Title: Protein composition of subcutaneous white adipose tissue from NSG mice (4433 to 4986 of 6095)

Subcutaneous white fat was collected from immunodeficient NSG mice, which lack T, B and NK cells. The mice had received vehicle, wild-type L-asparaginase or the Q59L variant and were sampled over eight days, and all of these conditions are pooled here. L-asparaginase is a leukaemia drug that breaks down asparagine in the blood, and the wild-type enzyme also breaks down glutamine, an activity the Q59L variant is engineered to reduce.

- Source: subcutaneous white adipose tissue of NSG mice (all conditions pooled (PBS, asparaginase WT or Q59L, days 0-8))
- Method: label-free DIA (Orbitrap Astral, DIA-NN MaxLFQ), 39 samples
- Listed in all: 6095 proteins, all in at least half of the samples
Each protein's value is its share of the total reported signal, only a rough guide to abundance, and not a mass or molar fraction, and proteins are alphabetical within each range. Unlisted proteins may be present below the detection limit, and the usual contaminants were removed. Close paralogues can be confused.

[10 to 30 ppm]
- Aaas
- Abcc4
- Abi2
- Abr
- Acbd6
- Accs
- Ackr1
- Acsl4
- Adam17
- Adam9
- Adcy6
- Adnp
- Agap3
- Aldh1a3
- Aldh3a1
- Alg14
- Amacr
- Anapc1
- Ankhd1
- Antxr2
- Ap1g2
- Ap1s2
- Ap3b2
- Ap3m2
- Ap4m1
- Arb2a
- Arfgef1
- Arhgap12
- Arhgap27
- Arhgap30
- Arhgap45
- Arhgef15
- Arih2
- Arrb2
- Atad2
- Atad2b
- Atn1
- Atp5if1
- Atrx
- Aup1
- Babam2
- Bcat1
- Bcl2l2
- Bcr
- Bop1
- Bpnt2
- Brd3
- Brd7
- Brox
- C1qtnf1
- Cadm1
- Cap2
- Capn5
- Card19
- Carmil1
- Cars2
- Casp12
- Casp9
- Cblb
- Ccdc134
- Ccdc25
- Ccdc43
- Ccdc51
- Ccdc80
- Cd84
- Cdc40
- Cdk9
- Cdkn2aip
- Cdkn2aipnl
- Cdv3
- Cemip2
- Cep170b
- Cetn3
- Chia
- Clasp1
- Cldnd1
- Cln5
- Clock
- Cnnm3
- Cog3
- Cog5
- Col4a5
- Coq10b
- Cplx1
- Cpne8
- Cpsf2
- Cpt1b
- Crispld2
- Crtc1
- Csnk1g3
- Cstf3
- Ctdnep1
- Ctdspl
- Ctsh
- Cul4b
- Cux1
- Cwc15
- Cyb5d2
- Dapk1
- Dapk2
- Dcaf11
- Dcaf7
- Dclk1
- Ddr2
- Ddx27
- Degs1
- Dgkh
- Dgkz
- Dhcr7
- Dhx16
- Dhx30
- Dhx32
- Dhx58
- Dmac2l
- Dnah5
- Dock5
- Dock6
- Dpp10
- Dus3l
- Dusp15
- Dvl3
- Ebp
- Eci3
- Edem3
- Efnb1
- Eif2b4
- Elmo2
- Emc3
- Enpp2
- Entpd5
- Eogt
- Eps8l2
- Ergic3
- Erlec1
- Exoc6b
- Exog
- Exosc4
- Exosc5
- F5
- Fam151b
- Fam20b
- Fam3c
- Fbxo2
- Fbxo3
- Fbxo6
- Fbxw9
- Fcsk
- Fgfr1op2
- Fhip2a
- Fkbp14
- Fnbp4
- Fndc3a
- Focad
- Fto
- Gabpa
- Gadd45gip1
- Galnt1
- Gga2
- Git2
- Glyctk
- Gna12
- Golga1
- Golph3l
- Gorasp1
- Gpaa1
- Gpalpp1
- Gpr107
- Gprin3
- Grwd1
- Gstm4
- Gtf2f2
- Gtf3c1
- Gtf3c3
- Gtpbp8
- Hbq1b
- Hccs
- Hcfc2
- Hdac3
- Hip1r
- Hmbs
- Hs2st1
- Hspb6
- Hyal2
- Ids
- Idua
- Ifi207
- Impa2
- Ints1
- Ints7
- Ipo11
- Irag2
- Irak3
- Irak4
- Irf2bp1
- Irs1
- Itga2
- Itga3
- Itgb3
- Itpkb
- Itpr2
- Itpr3
- Itprid2
- Ivns1abp
- Jmy
- Kank4
- Kdelr1
- Kiaa2013
- Kif13a
- Kif3a
- Lama3
- Larp1b
- Lcn2
- Lemd3
- Lhfpl2
- Lig3
- Lipt1
- Lipt2
- Llgl2
- Lpar1
- Lpxn
- Lrch3
- Lrsam1
- Ltf
- Man1a2
- Man1b1
- Map2k3
- Map6
- Map7d1
- Mapk8ip3
- Max
- Mbd3
- Mblac1
- Mcc
- Mcmbp
- Mcrip2
- Mdn1
- Meak7
- Mepce
- Mest
- Mff
- Mfge8
- Mgat1
- Mical3
- Micall1
- Micu3
- Mid1ip1
- Mier1
- Minpp1
- Mkln1
- Mlf2
- Mnat1
- Mocos
- Mospd1
- Mphosph10
- Mpl
- Mre11
- Mroh1
- Mrpl11
- Mrpl16
- Mrpl2
- Mrpl45
- Mrps10
- Mrps21
- Mrps35
- Mrps7
- Msh6
- Msto1
- Mta3
- Mtfr1l
- Mtmr12
- Mtmr3
- Mtss1
- Mustn1
- Mycbp2
- Naa35
- Naa38
- Nanp
- Nat2
- Nat8l
- Nat9
- Ncbp3
- Ncoa7
- Ncor1
- Ndufaf7
- Nelfb
- Nelfe
- Neo1
- Nf2
- Nfatc1
- Nfatc2
- Nfkb2
- Nhsl2
- Nmnat1
- Npc1
- Npr1
- Ntmt1
- Ntrk2
- Nufip2
- Nup160
- Nxf1
- Oard1
- Oas1a
- Opcml
- Otud4
- Otud7b
- Oxnad1
- P33monox
- P4ha2
- Pafah1b3
- Pank1
- Pank3
- Papola
- Parg
- Parl
- Parp10
- Parp4
- Pars2
- Pbrm1
- Pcdhgc3
- Pcif1
- Pclo
- Pcm1
- Pcmtd2
- Pdzrn3
- Peak1
- Pelp1
- Pex11b
- Pex13
- Phactr4
- Phf2
- Phf3
- Phka2
- Phldb2
- Pi4kb
- Pikfyve
- Plekha2
- Pmvk
- Pnpla6
- Pomgnt2
- Ppat
- Ppfibp2
- Ppil2
- Ppp4r2
- Ppp4r3a
- Pptc7
- Prelid1
- Prkag2
- Prkce
- Prkd2
- Prkg1
- Prkn
- Prmt3
- Pros1
- Prpf39
- Ptar1
- Ptpmt1
- Ptpn9
- Ptprd
- Ptprf
- Ptrhd1
- Pus1
- Pus10
- Pxmp4
- Q9D937 Uncharacterized protein C11orf98 homolog
- Qpctl
- Qrsl1
- Qtrt2
- Rab1b
- Rab27b
- Rab37
- Rabggtb
- Rad50
- Ralgapa2
- Ranbp10
- Rapgef1
- Rassf2
- Raver1
- Rbbp5
- Rbbp6
- Rbm34
- Rbm5
- Rbm6
- Rbm7
- Relch
- Reps2
- Rfc2
- Rgl2
- Rhbdf1
- Rif1
- Rilp
- Rilpl1
- Rimoc1
- Rin3
- Rint1
- Riok3
- Ripor1
- Rmnd1
- Rnf11
- Rnf141
- Rnf25
- Robo4
- Rps6kb2
- Rrm1
- Rrp9
- Rtf2
- Rtn1
- Saa2
- Saa4
- Sap130
- Saraf
- Sars2
- Sash3
- Scaf11
- Scamp5
- Sco2
- Scyl1
- Sde2
- Sec11c
- Sec62
- Selenos
- Selenot
- Serpina3g
- Serpinb6b
- Sf3b5
- Sgsh
- Sh2b1
- Sh3d19
- Sh3pxd2a
- Sh3tc1
- She
- Skap2
- Slc15a4
- Slc25a16
- Slc25a17
- Slc30a1
- Slc35b2
- Slc4a1ap
- Slc4a2
- Slc5a3
- Slc5a6
- Smchd1
- Snrpf
- Snx29
- Sos1
- Spag7
- Spast
- Specc1l
- Spg7
- Sphk2
- Srp14
- Srr
- St3gal1
- Stac2
- Stim2
- Ston1
- Strip1
- Stxbp5
- Sympk
- Syne3
- Syngr1
- Synrg
- Szrd1
- Tab1
- Tamm41
- Tanc1
- Tbc1d1
- Tbc1d8b
- Tbcc
- Tbk1
- Tbl1xr1
- Tep1
- Tes
- Tfb1m
- Tgfbrap1
- Tgtp2/Tgtp1
- Th
- Themis2
- Thg1l
- Thoc7
- Tifa
- Tm7sf2
- Tmem106a
- Tmem160
- Tmem165
- Tmod2
- Tnip1
- Tnrc6b
- Toe1
- Top3b
- Tor1b
- Tra2a
- Trabd
- Traf7
- Trappc10
- Treml1
- Trim21
- Trim30a
- Trmt1
- Trmt2a
- Trmu
- Trp53i11
- Trpv2
- Trrap
- Tsc2
- Tspan15
- Ttc19
- Ttc9b
- Ttyh2
- Tubgcp2
- Tubgcp3
- Tyw1
- Tyw5
- Ubap1
- Ube2e2
- Ube2g1
- Ubl7
- Ubqln4
- Ubr1
- Ubr5
- Ubxn6
- Uri1
- Urm1
- Usp25
- Vma22
- Vnn3
- Vps26c
- Vps41
- Vps53
- Vps8
- Vrk1
- Wars2
- Wdfy3
- Wdr20
- Wdr33
- Wdr46
- Wdsub1
- Wtap
- Wwc2
- Xiap
- Xpo5
- Yars2
- Yes1
- Yif1a
- Ythdf1
- Yy1
- Zc2hc1a
- Zc3h7b
- Zcchc24
- Zdhhc13
- Zhx2
- Zmynd11
- Znf385a
- Zng1
- Zswim8